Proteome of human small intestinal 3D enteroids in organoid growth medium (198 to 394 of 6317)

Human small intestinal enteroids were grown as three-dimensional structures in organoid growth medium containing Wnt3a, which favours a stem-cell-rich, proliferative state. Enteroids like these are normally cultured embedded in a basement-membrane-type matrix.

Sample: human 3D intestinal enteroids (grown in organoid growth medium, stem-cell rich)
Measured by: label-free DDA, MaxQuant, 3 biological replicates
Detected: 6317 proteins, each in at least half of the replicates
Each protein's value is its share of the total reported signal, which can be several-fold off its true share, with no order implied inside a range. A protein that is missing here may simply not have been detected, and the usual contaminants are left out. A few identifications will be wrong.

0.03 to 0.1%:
AARS1 – Alanine--tRNA ligase, cytoplasmic [P49588]
ACAA2 – 3-ketoacyl-CoA thiolase, mitochondrial [P42765]
ACAT2 – Acetyl-CoA acetyltransferase, cytosolic [Q9BWD1]
ACLY – ATP-citrate synthase [P53396]
ACSL5 – Long-chain-fatty-acid--CoA ligase 5 [Q9ULC5]
ACTR3 – Actin-related protein 3 [P61158]
AHCY – Adenosylhomocysteinase [P23526]
AK2 – Adenylate kinase 2, mitochondrial [P54819]
AKR1C3 – Aldo-keto reductase family 1 member C3 [P42330]
ALDH18A1 – Delta-1-pyrroline-5-carboxylate synthase [P54886]
ALDH3A1 – Aldehyde dehydrogenase, dimeric NADP-preferring [P30838]
ALDH3A2 – Aldehyde dehydrogenase family 3 member A2 [P51648]
ALDH7A1 – Alpha-aminoadipic semialdehyde dehydrogenase [P49419]
ANXA10 – Annexin A10 [Q9UJ72]
ANXA11 – Annexin A11 [P50995]
AP2B1 – AP-2 complex subunit beta [P63010]
ARF1 – ADP-ribosylation factor 1 [P84077]
ARF4 – ADP-ribosylation factor 4 [P18085]
ASPH – Aspartyl/asparaginyl beta-hydroxylase [Q12797]
ATIC – Bifunctional purine biosynthesis protein ATIC [P31939]
ATP1B1 – Sodium/potassium-transporting ATPase subunit beta-1 [P05026]
ATP2A2 – Sarcoplasmic/endoplasmic reticulum calcium ATPase 2 [P16615]
ATP5PO – ATP synthase peripheral stalk subunit OSCP, mitochondrial [P48047]
CAND1 – Cullin-associated NEDD8-dissociated protein 1 [Q86VP6]
CAP1 – Adenylyl cyclase-associated protein 1 [Q01518]
CAPN1 – Calpain-1 catalytic subunit [P07384]
CAPN2 – Calpain-2 catalytic subunit [P17655]
CAPZB – F-actin-capping protein subunit beta [P47756]
CBR1 – Carbonyl reductase [NADPH] 1 [P16152]
CES2 – Cocaine esterase [O00748]
CKMT1A – Creatine kinase U-type, mitochondrial [P12532]
CNDP2 – Cytosolic non-specific dipeptidase [Q96KP4]
COPA – Coatomer subunit alpha [P53621]
COPB1 – Coatomer subunit beta [P53618]
COPB2 – Coatomer subunit beta' [P35606]
COPG1 – Coatomer subunit gamma-1 [Q9Y678]
CS – Citrate synthase, mitochondrial [O75390]
CTNNB1 – Catenin beta-1 [P35222]
CTNND1 – Catenin delta-1 [O60716]
CTSD – Cathepsin D [P07339]
CYB5R3 – NADH-cytochrome b5 reductase 3 [P00387]
CYCS – Cytochrome c [P99999]
DARS1 – Aspartate--tRNA ligase, cytoplasmic [P14868]
DDB1 – DNA damage-binding protein 1 [Q16531]
DDOST – Dolichyl-diphosphooligosaccharide--protein glycosyltransferase 48 kDa subunit [P39656]
DDX17 – Probable ATP-dependent RNA helicase DDX17 [Q92841]
DDX39B – Spliceosome RNA helicase DDX39B [Q13838]
DNM2 – Dynamin-2 [P50570]
DSG2 – Desmoglein-2 [Q14126]
ECH1 – Delta(3,5)-Delta(2,4)-dienoyl-CoA isomerase, mitochondrial [Q13011]
ECHS1 – Enoyl-CoA hydratase, mitochondrial [P30084]
EEF1B2 – Elongation factor 1-beta [P24534]
EEF1D – Elongation factor 1-delta [P29692]
EIF2S1 – Eukaryotic translation initiation factor 2 subunit 1 [P05198]
EIF3A – Eukaryotic translation initiation factor 3 subunit A [Q14152]
EIF4G1 – Eukaryotic translation initiation factor 4 gamma 1 [Q04637]
EML4 – Echinoderm microtubule-associated protein-like 4 [Q9HC35]
EPB41L2 – Band 4.1-like protein 2 [O43491]
EPRS1 – Bifunctional glutamate/proline--tRNA ligase [P07814]
ERP29 – Endoplasmic reticulum resident protein 29 [P30040]
ESYT1 – Extended synaptotagmin-1 [Q9BSJ8]
ETFA – Electron transfer flavoprotein subunit alpha, mitochondrial [P13804]
ETFB – Electron transfer flavoprotein subunit beta [P38117]
FABP1 – Fatty acid-binding protein, liver [P07148]
FARSB – Phenylalanine--tRNA ligase beta subunit [Q9NSD9]
FBP1 – Fructose-1,6-bisphosphatase 1 [P09467]
FDFT1 – Squalene synthase [P37268]
FH – Fumarate hydratase, mitochondrial [P07954]
FSCN1 – Fascin [Q16658]
GCN1 – Stalled ribosome sensor GCN1 [Q92616]
GLUD1/GLUD2 – Glutamate dehydrogenase 1, mitochondrial [P00367]
GMDS – GDP-mannose 4,6 dehydratase [O60547]
H2AZ1/H2AZ2 – Histone H2A.Z [P0C0S5]
H3-3A – Histone H3.3 [P84243]
H3-7 – Histone H3-7 [Q5TEC6]
HEXB – Beta-hexosaminidase subunit beta [P07686]
HMGB1/HMGB1P1 – High mobility group protein B1 [P09429]
HNRNPA0 – Heterogeneous nuclear ribonucleoprotein A0 [Q13151]
HNRNPC – Heterogeneous nuclear ribonucleoproteins C1/C2 [P07910]
HNRNPD – Heterogeneous nuclear ribonucleoprotein D0 [Q14103]
HNRNPF – Heterogeneous nuclear ribonucleoprotein F [P52597]
HNRNPR – Heterogeneous nuclear ribonucleoprotein R [O43390]
HNRNPUL2 – Heterogeneous nuclear ribonucleoprotein U-like protein 2 [Q1KMD3]
HSPA4 – Heat shock 70 kDa protein 4 [P34932]
HSPE1 – 10 kDa heat shock protein, mitochondrial [P61604]
HSPE1-MOB4 – 10 kDa heat shock protein, mitochondrial [S4R3N1]
HYOU1 – Hypoxia up-regulated protein 1 [Q9Y4L1]
IARS1 – Isoleucine--tRNA ligase, cytoplasmic [P41252]
ILF3 – Interleukin enhancer-binding factor 3 [Q12906]
IMMT – MICOS complex subunit MIC60 [Q16891]
IMPDH2 – Inosine-5'-monophosphate dehydrogenase 2 [P12268]
INF2 – Inverted formin-2 [Q27J81]
ITGB1 – Integrin beta-1 [P05556]
LGALS3 – Galectin-3 [P17931]
LGALS3BP – Galectin-3-binding protein [Q08380]
LLGL2 – LLGL scribble cell polarity complex component 2 [Q6P1M3]
LMAN1 – Protein ERGIC-53 [P49257]
LTA4H – Leukotriene A-4 hydrolase [P09960]
MACROH2A1 – Core histone macro-H2A.1 [O75367]
MATR3 – Matrin-3 [P43243]
MDH1 – Malate dehydrogenase, cytoplasmic [P40925]
MIF – Macrophage migration inhibitory factor [P14174]
MISP – Mitotic interactor and substrate of PLK1 [Q8IVT2]
MLEC – Malectin [Q14165]
MT-CO2 – Cytochrome c oxidase subunit 2 [P00403]
MTHFD1 – C-1-tetrahydrofolate synthase, cytoplasmic [P11586]
NDRG1 – Protein NDRG1 [Q92597]
NPEPPS – Puromycin-sensitive aminopeptidase [P55786]
NUMA1 – Nuclear mitotic apparatus protein 1 [Q14980]
OLFM4 – Olfactomedin-4 [Q6UX06]
PA2G4 – Proliferation-associated protein 2G4 [Q9UQ80]
PABPC1 – Polyadenylate-binding protein 1 [P11940]
PAICS – Bifunctional phosphoribosylaminoimidazole carboxylase/phosphoribosylaminoimidazole succinocarboxamide synthetase [P22234]
PARK7 – Parkinson disease protein 7 [Q99497]
PARP1 – Poly [ADP-ribose] polymerase 1 [P09874]
PCBP1 – Poly(rC)-binding protein 1 [Q15365]
PDCD6IP – Programmed cell death 6-interacting protein [Q8WUM4]
PDLIM1 – PDZ and LIM domain protein 1 [O00151]
PEBP1 – Phosphatidylethanolamine-binding protein 1 [P30086]
PFKL – ATP-dependent 6-phosphofructokinase, liver type [P17858]
PKP2 – Plakophilin-2 [Q99959]
PLIN3 – Perilipin-3 [O60664]
PLS1 – Plastin-1 [Q14651]
PPA1 – Inorganic pyrophosphatase [Q15181]
PPP2R1A – Serine/threonine-protein phosphatase 2A 65 kDa regulatory subunit A alpha isoform [P30153]
PRDX5 – Peroxiredoxin-5, mitochondrial [P30044]
PREP – Prolyl endopeptidase [P48147]
PRKCSH – Glucosidase 2 subunit beta [P14314]
PRPF8 – Pre-mRNA-processing-splicing factor 8 [Q6P2Q9]
PSAP – Prosaposin [P07602]
PSMD1 – 26S proteasome non-ATPase regulatory subunit 1 [Q99460]
PSMD11 – 26S proteasome non-ATPase regulatory subunit 11 [O00231]
PSMD2 – 26S proteasome non-ATPase regulatory subunit 2 [Q13200]
PSME1 – Proteasome activator complex subunit 1 [Q06323]
RAB11B – Ras-related protein Rab-11B [Q15907]
RAB7A – Ras-related protein Rab-7a [P51149]
RARS1 – Arginine--tRNA ligase, cytoplasmic [P54136]
RNH1 – Ribonuclease inhibitor [P13489]
RNPEP – Aminopeptidase B [Q9H4A4]
RPL10/RPL10L – Large ribosomal subunit protein uL16 [P27635]
RPL10A – Large ribosomal subunit protein uL1 [P62906]
RPL12 – Large ribosomal subunit protein uL11 [P30050]
RPL14 – Large ribosomal subunit protein eL14 [P50914]
RPL17 – Large ribosomal subunit protein uL22 [P18621]
RPL18 – Large ribosomal subunit protein eL18 [Q07020]
RPL18A – Large ribosomal subunit protein eL20 [Q02543]
RPL22 – Large ribosomal subunit protein eL22 [P35268]
RPL23A – Large ribosomal subunit protein uL23 [P62750]
RPL26L1/RPL26 – Ribosomal protein uL24-like [Q9UNX3]
RPL27 – Large ribosomal subunit protein eL27 [P61353]
RPL6 – Large ribosomal subunit protein eL6 [Q02878]
RPL9 – Large ribosomal subunit protein uL6 [P32969]
RPLP1 – Large ribosomal subunit protein P1 [P05386]
RPS11 – Small ribosomal subunit protein uS17 [P62280]
RPS12 – Small ribosomal subunit protein eS12 [P25398]
RPS13 – Small ribosomal subunit protein uS15 [P62277]
RPS14 – Small ribosomal subunit protein uS11 [P62263]
RPS15A – Small ribosomal subunit protein uS8 [P62244]
RPS16 – Small ribosomal subunit protein uS9 [P62249]
RPS17 – Small ribosomal subunit protein eS17 [P08708]
RPS18 – Small ribosomal subunit protein uS13 [P62269]
RPS19 – Small ribosomal subunit protein eS19 [P39019]
RPS23 – Small ribosomal subunit protein uS12 [P62266]
RPS6 – Small ribosomal subunit protein eS6 [P62753]
S100A10 – Protein S100-A10 [P60903]
SDHA – Succinate dehydrogenase [ubiquinone] flavoprotein subunit, mitochondrial [P31040]
SEPTIN9 – Septin-9 [Q9UHD8]
SERBP1 – SERPINE1 mRNA-binding protein 1 [Q8NC51]
SERPINB6 – Serpin B6 [P35237]
SET/SETSIP – Protein SET [Q01105]
SF3B1 – Splicing factor 3B subunit 1 [O75533]
SFPQ – Splicing factor, proline- and glutamine-rich [P23246]
SHMT2 – Serine hydroxymethyltransferase, mitochondrial [P34897]
SLC25A3 – Solute carrier family 25 member 3 [Q00325]
SLC25A5 – ADP/ATP translocase 2 [P05141]
SNRNP200 – U5 small nuclear ribonucleoprotein 200 kDa helicase [O75643]
SOD1 – Superoxide dismutase [Cu-Zn] [P00441]
STOML2 – Stomatin-like protein 2, mitochondrial [Q9UJZ1]
SYNE2 – Nesprin-2 [Q8WXH0]
TALDO1 – Transaldolase [P37837]
TARS1 – Threonine--tRNA ligase 1, cytoplasmic [P26639]
TEP1 – Telomerase protein component 1 [Q99973]
TFRC – Transferrin receptor protein 1 [P02786]
TLN1 – Talin-1 [Q9Y490]
TRAP1 – Heat shock protein 75 kDa, mitochondrial [Q12931]
TRIM28 – Transcription intermediary factor 1-beta [Q13263]
TXNDC5 – Thioredoxin domain-containing protein 5 [Q8NBS9]
UBR4 – E3 ubiquitin-protein ligase UBR4 [Q5T4S7]
UGGT1 – UDP-glucose:glycoprotein glucosyltransferase 1 [Q9NYU2]
UQCRC2 – Cytochrome b-c1 complex subunit 2, mitochondrial [P22695]
VARS1 – Valine--tRNA ligase [P26640]
VDAC2 – Non-selective voltage-gated ion channel VDAC2 [P45880]
VILL – Villin-like protein [O15195]
WDR1 – WD repeat-containing protein 1 [O75083]
XPO1 – Exportin-1 [O14980]
YWHAG – 14-3-3 protein gamma [P61981]
YWHAQ – 14-3-3 protein theta [P27348]